**T-complex protein 1 subunit alpha (LOC100818130), Glycine max [I1KSL6]**

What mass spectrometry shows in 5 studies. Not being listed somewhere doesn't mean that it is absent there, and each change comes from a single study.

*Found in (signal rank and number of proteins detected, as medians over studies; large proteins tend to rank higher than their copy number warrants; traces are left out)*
- radicle [no. 140 of 3100 (1 study)]
- root [no. 320 of 5500 (1 study)]
- leaf [no. 880 of 4500 (2 studies, 680 to 1100)]
- alternative protein food [no. 1800 of 4300 (1 study)]